Proteome of vehicle-treated human MO3.13 oligodendrocytic cells (1 to 211 of 1690)

MO3.13 is a human cell line made by fusing a rhabdomyosarcoma line with adult human oligodendrocytes. It is used as a model of early oligodendrocyte precursor cells, although it does not mature into myelinating cells. The cells were serum-starved overnight and then given a DMSO vehicle control for 24 h, serving as the baseline for drug-treatment comparisons.

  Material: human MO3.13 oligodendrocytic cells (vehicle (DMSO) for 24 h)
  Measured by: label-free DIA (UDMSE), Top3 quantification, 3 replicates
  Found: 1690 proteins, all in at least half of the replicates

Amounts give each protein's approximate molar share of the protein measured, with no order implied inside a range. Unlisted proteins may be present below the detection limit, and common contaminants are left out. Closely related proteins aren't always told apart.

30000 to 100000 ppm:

  EEF1A1/EEF1A1P5

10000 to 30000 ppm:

  ACTB/ACTG1
  HSPA8
  VIM/PHLPP1/NEFL

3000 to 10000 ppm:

  ALDOA
  ALDOC
  ANXA6
  AP2B1
  ATP2B1
  ATP5F1A
  ATP5F1B
  C1QBP
  CALR
  CANX
  CCT3/CDO1
  CCT7
  CCT8
  COPA
  DYNC1H1
  EEF1D/DNAH5
  EEF2
  ENO1
  FSCN1
  HNRNPA1/HNRNPA1L2
  HNRNPA2B1
  HNRNPC
  HNRNPD
  HNRNPH1
  HNRNPU
  HSP90AA1/HSP90AA4P
  HSP90AB1/CTAGE1
  HSP90B1
  HSPA5
  HSPA9/ISG20L2
  HSPD1
  ILF3
  KHDRBS1/KHDRBS2/KHDRBS3
  LIMA1
  MARCKS
  NCL/WASHC5
  NES
  NPM1/CNTNAP4
  P4HB
  PDCD6IP
  PDIA3
  PGK1
  PKM
  PRDX1
  RACK1
  RPS8
  RRM1
  TPI1
  TUBA4A
  UBQLN1
  VCP
  WDR1
  YWHAZ

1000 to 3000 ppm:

  ACLY
  ACSL3
  ACTN3
  ACTN4
  ACTR2
  ALDH18A1
  ANXA1
  ANXA2/ANXA2P2
  ANXA5
  ATIC
  CCT2
  CCT4
  CCT5
  CCT6A/CCT6B
  CDC37
  CDC5L
  CKAP4
  CLTC
  COG4
  CORO1C
  CPNE3
  CS
  DBN1
  DDOST
  DDX17
  DDX21
  DDX3X/DDX3Y
  DDX5
  DES
  DHX15
  DHX9
  DLD
  DNAH11
  DPYSL2
  EEF1G
  EIF3B
  EIF4A1
  EPHA2
  FASN
  FLNA
  FLNC
  G3BP1
  GAPDH/GAPDHS
  GDI1
  GOLGA4
  GPS1
  GSE1
  GSN
  GSR
  H2BC13/H2BC12/H2BC5/…
  HMOX2
  HNRNPA3
  HNRNPH3/ESRP1/ESRP2
  HNRNPK
  HNRNPL
  HNRNPM
  HNRNPR
  HSPA1B/HSPA1A
  HSPA4
  HSPB1
  HYOU1
  IGF2BP1
  ILF2
  IMPDH2
  KHSRP/RAI14
  KIF5C
  KLHL41
  LDHA/LDHAL6A
  LDHB
  LMNA
  LMNB1
  MAGED2
  MAP4
  MAPRE1
  MARCKSL1
  MAT2B
  MATR3
  MDH1
  MDH2
  MYH10
  NACA
  NME2/NME2P1/NME1
  NONO
  NSF
  OGT
  PAICS
  PALM2AKAP2
  PARP1/HEATR9/MEST/…
  PDIA4
  PDIA6
  PGD
  PHB1
  PHGDH
  PLCG1
  PLEC/CEP135/AMOTL1/…
  PNMA5
  POGLUT3
  POTEI
  PPIA
  PPP1R12A
  PRKCSH
  PRKDC
  PSMD2
  PURB/SLC32A1/PURG
  PYHIN1
  RAN
  RBMX/RBMXL1/RBMXL2
  RGS14
  RPA1
  RPLP0P6
  RPN1/RABEP1/TBC1D9
  RPN2
  RPS27A
  RPS3
  RPS7
  RTN4
  RUVBL1
  SCARB2
  SERBP1
  SERPINH1
  SET/SETSIP
  SF3B2
  SF3B3/PLXNB1
  SFPQ
  SLAIN1
  SLC25A5/SLC25A31
  SND1
  SPTBN1
  SREK1
  SRSF1
  SRSF3
  STIP1
  SYNCRIP
  TALDO1
  TCP1
  TFRC
  TKT/POLR1D/ARL13B
  TPM3
  TRIM28
  TRIM72
  TUBB6
  TUFM
  UBA1
  UBC/UBB/UBA52
  UGDH
  USP14
  VCL
  VDAC1
  VDAC2
  XRCC5
  XRCC6
  YWHAE
  YWHAG
  ZC3H13

The most abundant proteins are translation factors, cytoplasmic actin, chaperones and glycolytic enzymes, as expected for a proliferating cell line. Vimentin and nestin both rank high, in keeping with an immature, progenitor-like intermediate filament profile rather than a mature oligodendrocyte.